Equus caballus CD93 molecule (CD93)

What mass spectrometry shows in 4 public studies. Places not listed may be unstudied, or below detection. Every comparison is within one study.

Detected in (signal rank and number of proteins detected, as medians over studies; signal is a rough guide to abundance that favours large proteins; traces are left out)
superficial digital flexor tendon: rank 960 of 4600 (1 study)
common digital extensor tendon: rank 1100 of 3800 (1 study)
deep digital flexor tendon: rank 1400 of 3900 (1 study)
left atrium: rank 1500 of 3100 (3 studies, 680 to 2100)
right atrium: rank 1700 of 3900 (2 studies, 1300 to 2100)
left ventricle: rank 1700 of 3600 (2 studies, 1500 to 1900)
right ventricle: rank 2000 of 4600 (1 study)